Homo sapiens C6 (Complement component C6) [P13671]

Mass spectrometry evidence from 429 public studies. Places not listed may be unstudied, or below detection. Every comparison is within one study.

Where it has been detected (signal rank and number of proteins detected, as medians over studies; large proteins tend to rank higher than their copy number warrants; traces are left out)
pleura — #220 of 5500 (1 study)
exhaled breath condensate — #57 of 270 (1 study)
surgical drain fluid — #150 of 1700 (1 study)
follicular fluid — #120 of 980 (1 study)
aortic valve — #230 of 3800 (1 study)
uterine fluid — #190 of 2400 (1 study)
mitral valve — #220 of 3000 (1 study)
mural thrombus — #170 of 1700 (1 study)
drain fluid — #160 of 1500 (1 study)
bile — #210 of 2000 (2 studies, 200 to 220)
wound fluid — #130 of 750 (1 study)
vitreous humor — #110 of 560 (3 studies, 95 to 280)
sonicate fluid — #220 of 1900 (2 studies, 140 to 280)
synovial membrane — #420 of 7000 (1 study)
blood plasma (Homo sapiens with Severe acute respiratory syndrome coronavirus 2) — #90 of 290 (1 study)
lymph node perfusate — #210 of 1500 (1 study)
exhaled breath condensate (Homo sapiens with Mycobacterium tuberculosis) — #88 of 240 (1 study)
cord blood plasma — #69 of 150 (1 study)
synovial fluid — #100 of 310 (3 studies, 90 to 130)
blood serum — #110 of 320 (34 studies, middle half 85 to 120)
blood plasma — #110 of 320 (74 studies, middle half 88 to 120)
carotid atherosclerotic plaque — #340 of 3000 (2 studies, 260 to 420)
blood — #200 of 950 (3 studies, 160 to 2000)
carotid artery — #230 of 1200 (2 studies, 120 to 340)
gingival crevicular fluid (Homo sapiens with microbial community) — #330 of 2500 (1 study)
bronchoalveolar lavage fluid — #290 of 1800 (5 studies, 160 to 870)
gingival crevicular fluid — #210 of 880 (1 study)
aqueous humor — #190 of 740 (6 studies, 76 to 340)
cerebrospinal fluid — #190 of 720 (30 studies, middle half 150 to 230)
bronchoalveolar lavage fluid (Homo sapiens with Severe acute respiratory syndrome coronavirus 2) — #200 of 720 (1 study)
kidney perfusate — #140 of 310 (1 study)
amniotic fluid — #320 of 1700 (2 studies, 240 to 400)
meninges — #430 of 3100 (1 study)
metastatic pancreatic ductal adenocarcinoma tumor — #670 of 7000 (1 study)
nasal secretions — #300 of 1400 (1 study)
coronary artery — #250 of 880 (1 study)
platelet-rich fibrin — #120 of 180 (1 study)
ovary — #470 of 2300 (1 study)
right atrium — #730 of 5200 (2 studies, 560 to 910)
glomeruli — #630 of 3800 (2 studies, 89 to 1200)
sputum — #330 of 960 (5 studies, 140 to 1100)
thoracic aorta — #920 of 6800 (1 study)
femoral artery — #710 of 3600 (1 study)
ovarian carcinoma — #800 of 4400 (1 study)
infrarenal aorta — #620 of 2300 (1 study)
urine — #500 of 1500 (9 studies, middle half 270 to 920)
decidua — #640 of 1900 (1 study)
left atrium — #1100 of 5300 (1 study)
head and neck squamous cell carcinoma tumor — #1400 of 9200 (1 study)
kidney tubulointerstitium — #1200 of 6800 (1 study)
nasal mucosa — #980 of 4000 (1 study)
abdominal aorta — #380 of 600 (1 study)
pancreatic tumor stroma — #700 of 1900 (1 study)
pancreatic tumor — #1200 of 5100 (4 studies, 630 to 1300)
thrombus — #720 of 1800 (2 studies, 710 to 730)
liver metastasis — #1400 of 7000 (1 study)
pancreatic stroma — #1300 of 5300 (1 study)
skin — #1100 of 3400 (9 studies, middle half 1100 to 1200)
inner annulus fibrosus — #600 of 970 (1 study)
pancreatic neuroendocrine neoplasm — #1600 of 7000 (1 study)
tumor — #1500 of 6200 (1 study)
glomerulus — #840 of 1800 (4 studies, 180 to 1000)
seminal vesicle — #840 of 1800 (1 study)
myocardium — #1500 of 6000 (1 study)
left atrial appendage — #930 of 2200 (1 study)
kidney — #1200 of 3600 (6 studies, 280 to 2100)
NP/inner annulus fibrosus — #640 of 990 (1 study)
breast — #1000 of 2600 (5 studies, 700 to 1300)
anterior lens capsule — #1500 of 5500 (1 study)
exocrine pancreas parenchyma — #1600 of 5900 (1 study)
right ventricle myocardium — #1100 of 2600 (1 study)
liver spheroids — #1600 of 5900 (1 study)
lung — #1400 of 4600 (6 studies, 480 to 1700)
mammary gland — #660 of 950 (1 study)
chorionic villi — #840 of 1500 (1 study)
tear fluid — #1200 of 3100 (4 studies, 710 to 1600)
heart left ventricle — #1800 of 6800 (2 studies, 1000 to 2600)
visceral adipose tissue — #1000 of 2000 (2 studies, 900 to 1100)
colon — #1500 of 4400 (5 studies, 180 to 3000)
anus — #1200 of 2600 (1 study)
naive T cells — #1700 of 5400 (1 study)
craniopharyngioma — #1400 of 3600 (1 study)
kidney tubules — #1700 of 5000 (1 study)
dermal interstitial fluid — #870 of 1300 (1 study)
dermis — #1100 of 1800 (2 studies, 420 to 1700)
breast tumor — #1400 of 2900 (3 studies, 1400 to 4000)
ovarian tumor — #2200 of 7300 (3 studies, 1400 to 3300)
outer annulus fibrosus — #1000 of 1500 (1 study)
skull — #1700 of 4200 (2 studies, 600 to 2700)
olfactory mucosa — #1500 of 3300 (1 study)
left ventricle myocardium — #1400 of 2700 (2 studies, 1200 to 1500)
fibroblastic foci — #1400 of 2700 (1 study)
ocular surface — #1100 of 1600 (1 study)
trigeminal ganglion — #1300 of 2300 (1 study)
lung tumor — #2100 of 5700 (4 studies, 950 to 2800)
skeletal muscle — #1900 of 4700 (3 studies, 1300 to 2400)
adrenal medulla — #1400 of 2400 (1 study)
thyroid — #1300 of 2100 (2 studies)
colon submucosa/wall — #1600 of 3000 (1 study)
heart — #1900 of 4300 (2 studies, 1400 to 2400)
right atrial appendage — #1800 of 3900 (1 study)
Burkitt lymphoma tumor — #2100 of 4900 (1 study)
urinary bladder — #2000 of 4600 (1 study)
liver — #2100 of 4800 (16 studies, middle half 1800 to 2600)
tonsil — #1800 of 3600 (2 studies, 990 to 2600)
prostate — #1500 of 2500 (1 study)
kidney cortex — #2100 of 4600 (2 studies, 1900 to 2300)
esophagus — #2100 of 4600 (4 studies, 280 to 3600)
hepatocyte spheroids — #1900 of 3700 (1 study)
muscle-tendon tissue — #1800 of 3000 (1 study)
pancreas — #2600 of 6300 (2 studies, 2000 to 3200)
left ventricle — #2400 of 5000 (5 studies, 1300 to 3100)
paraganglioma — #2000 of 3500 (1 study)
hepatocytes — #2500 of 5200 (2 studies, 2100 to 2800)
bile duct — #2300 of 4600 (1 study)
skull bone marrow — #2400 of 4300 (1 study)
colon mucosa — #2600 of 4900 (1 study)
melanoma — #2900 of 6100 (2 studies, 2700 to 3200)
medulloblastoma tumor — #3500 of 8300 (1 study)
thyroid gland — #2500 of 4100 (2 studies, 2300 to 2600)
glioblastoma tumor — #2200 of 3100 (1 study)
interventricular septum — #2900 of 5400 (1 study)
medulloblastoma — #3400 of 7700 (2 studies)
oral squamous cell carcinoma — #2700 of 4600 (1 study)
pelvis — #3000 of 5400 (1 study)
colorectal tumor — #3300 of 6100 (3 studies, 2700 to 3700)
endometrium — #2800 of 4000 (1 study)
adrenal gland — #3500 of 6300 (3 studies, 2000 to 3600)
vertebra — #3300 of 5700 (1 study)
vertebra bone marrow — #3300 of 5400 (1 study)
pelvis bone marrow — #3700 of 5500 (1 study)
soleus muscle — #4000 of 5800 (1 study)

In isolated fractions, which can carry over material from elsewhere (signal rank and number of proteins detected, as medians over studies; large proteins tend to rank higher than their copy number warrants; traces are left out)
blood serum, pH 11 detergent phase fraction — #12 of 160 (1 study)
blood serum, pH 11 aqueous phase fraction — #24 of 180 (1 study)
synovial fluid, depleted of abundant proteins — #37 of 350 (1 study)
blood plasma, depleted of abundant proteins (Homo sapiens with Salmonella enterica) — #38 of 350 (1 study)
kidney machine perfusate, depleted of abundant proteins — #51 of 600 (1 study)
pericardial fluid, depleted of abundant proteins — #41 of 380 (1 study)
blood plasma, bead-enriched proteins — #33 of 240 (1 study)
blood serum, depleted of abundant proteins — #47 of 440 (16 studies, middle half 36 to 65)
ascites, depleted of abundant proteins — #46 of 420 (1 study)
blood plasma, extracellular vesicles (Homo sapiens with Leishmania infantum) — #40 of 300 (1 study)
blood plasma, depleted of abundant proteins — #54 of 460 (38 studies, middle half 45 to 71)
blood, depleted of abundant proteins — #70 of 710 (1 study)
amniotic fluid, depleted of abundant proteins (Homo sapiens with Human cytomegalovirus) — #94 of 960 (1 study)
leukocyte- and platelet-rich fibrin, culture medium — #110 of 900 (1 study)
blood serum, extracellular vesicles — #100 of 580 (2 studies, 88 to 120)
blood serum, extracellular vesicles (Homo sapiens with Mycobacterium tuberculosis) — #91 of 390 (1 study)
aortic valve, core matrisome extract — #130 of 740 (1 study)
blood plasma, extracellular vesicles — #150 of 940 (4 studies, 140 to 730)
glomerulus, extracellular matrix-enriched fraction — #160 of 1100 (1 study)
hemodialysis filter membrane eluate, eluate — #160 of 1000 (1 study)
cerebrospinal fluid, depleted of abundant proteins — #150 of 750 (3 studies, 81 to 150)
kidney tubulointerstitium, extracellular matrix-enriched fraction — #230 of 1500 (1 study)
cerebrospinal fluid, extracellular vesicles — #210 of 1300 (1 study)
aqueous humor, depleted of abundant proteins — #150 of 530 (1 study)
aortic valve, extracellular vesicles — #190 of 900 (1 study)
bronchoalveolar lavage fluid, depleted of abundant proteins — #230 of 1200 (2 studies, 190 to 270)
amniotic fluid, extracellular vesicles — #390 of 3400 (3 studies, 150 to 570)
carotid atherosclerotic plaque, extracellular vesicles — #220 of 980 (2 studies, 180 to 260)
platelets, secretome — #300 of 1900 (1 study)
cerebrospinal fluid, bead-enriched fraction — #210 of 880 (1 study)
ascites, extracellular vesicles — #340 of 1600 (2 studies, 320 to 360)
breast adipose tissue, extracellular vesicles — #420 of 2300 (1 study)
aorta, whole extract — #410 of 2000 (1 study)
skin, amyloid fibril extract — #410 of 1900 (1 study)

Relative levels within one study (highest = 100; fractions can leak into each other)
hepatocytes 100, Kupffer cells 19
fractions of blood plasma: depleted of abundant proteins 100, extracellular vesicles 43, whole 34
fractions of aorta: whole extract 100, heparin cation exchange peak 41, anion exchange late peak 13

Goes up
subarachnoid hemorrhage vs control, in cerebrospinal fluid from human patients: 2.4× (n=4)
inflamed Crohn's disease vs non-IBD control, in colon mucosa from surgical resections of humans: 3× (n=8)
colorectal cancer vs adenoma, in colorectal carcinoma tissue vs colorectal adenoma tissue: 1.9× (n=30)
normal human serum vs heat-inactivated human serum, in purified Chlamydia trachomatis L2 elementary bodies after incubation with human serum: quantified only in normal serum (n=3)
Alzheimer's disease (Braak 4-6) vs non-demented controls (Braak 0-3), in frontal cortex tissue homogenates from human donors: 1.7× (n=30)
dense deposit disease vs C3 glomerulonephritis, in laser-microdissected glomeruli from formalin-fixed kidney biopsies of people: 2.5× (n=12)
non-peripartum cardiomyopathy vs healthy donors, in left ventricular myocardium of adult women: 1.4× (n=4)
primary ciliary dyskinesia vs cystic fibrosis before therapy, in sputum of adults and adolescents: 3.2× (n=29)
stage T1 grade 2-3 vs stage Ta grade 1 tumours, in urothelial bladder cancer tissue from patients: 5.2× (n=6)
stage T2-T3 grade 3 vs stage Ta grade 1 tumours, in urothelial bladder cancer tissue from patients: 6.3× (n=6)
CKD stage 5 vs healthy controls, in urine of adult people: 14× (n=6)
recipients 4 weeks after transplantation vs donors before transplantation, in urine of people in living kidney transplantation: 4.8× (n=23)
reconditioning with whole blood vs decellularized, in tissue-engineered human veins: 4.3× (n=15)
proliferative diabetic retinopathy vs idiopathic epiretinal membrane, in vitreous humor of patients undergoing vitrectomy, depleted of abundant proteins: 3× (n=4)
proliferative diabetic retinopathy vs age-related macular degeneration, in vitreous humor of patients undergoing vitrectomy, depleted of abundant proteins: 2.4× (n=3)

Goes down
adrenocortical tumour vs normal adrenal tissue, in adrenal gland tissue from children: 2.4× (n=32)
preterm vs term birth, on day 1 of life, in circulating extracellular vesicles from blood plasma of preterm neonates vs circulating extracellular vesicles from blood plasma of term neonates: 1.9× (n=5)
triple-negative breast tumor vs matched adjacent non-tumor tissue, in surgically resected breast tissue from patients with triple-negative breast cancer: 2.5× (n=9)
complicated lesion vs atheromatous plaque, in human carotid artery tissue: 6.4× (n=5)
neoplastic parenchyma vs histologically healthy acinar parenchyma, in microdissected parenchymal regions of pancreas from pancreatic ductal adenocarcinoma patients: 1.7× (n=9)
hepatocellular carcinoma tumor vs adjacent non-tumor tissue, in liver tissue from patients with hepatocellular carcinoma: 1.8× (n=124)
psoriatic lesional skin vs healthy skin, in skin biopsies of human volunteers and psoriasis patients: 2.2× (n=5)
lesional vs normally looking skin of psoriasis patients, in skin biopsies of human volunteers and psoriasis patients: 1.7× (n=5)

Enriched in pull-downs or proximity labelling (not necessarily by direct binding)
streptolysin O pull-down vs GFP pull-down, in pooled human plasma affinity-enriched on Strep-Tactin resin with a tagged bait: 3.3× (n=3, technical repeats)
streptolysin O pull-down vs C5a peptidase pull-down, in pooled human plasma affinity-enriched on Strep-Tactin resin with a tagged bait: 3.7× (n=3, technical repeats)
streptolysin O pull-down vs GFP alone, undiluted plasma, in Strep-Tactin pull-downs from pooled human blood plasma: quantified only in SLO undiluted (n=3, technical repeats)
streptolysin O pull-down vs GFP alone, plasma diluted to 50%, in Strep-Tactin pull-downs from pooled human blood plasma: 3.9× (n=3, technical repeats)

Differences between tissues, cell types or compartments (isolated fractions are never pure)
anion exchange late peak vs protein extract, in guanidine-HCl extracts of thoracic aortic aneurysm tissue from patients: 3.8× lower (n=3)
anion exchange late peak vs early peak, in guanidine-HCl extracts of thoracic aortic aneurysm tissue from patients: 3.1× lower (n=3)
heparin cation exchange peak vs protein extract, in guanidine-HCl extracts of thoracic aortic aneurysm tissue from patients: 2.4× lower (n=4)
EV-rich SEC fraction vs bulk protein SEC fraction, in Homo sapiens ascites: 3.2× lower (n=12)
extracellular vesicles vs neat plasma, in Homo sapiens blood plasma: 2× lower (n=2, technical repeats)
liver sinusoidal endothelial cells vs hepatocytes, in Homo sapiens: quantified only in Hepatocytes (n=3)
stroma vs tumor epithelium, in Homo sapiens: 6.8× higher (n=15)
red blood cells vs dermal interstitial fluid, in Homo sapiens: 19× lower (n=5)
subacromial bursa vs supraspinatus tendon, in Homo sapiens: 2.6× lower (n=7)
synovial fluid vs blood plasma, in Homo sapiens: 1.6× lower (n=9)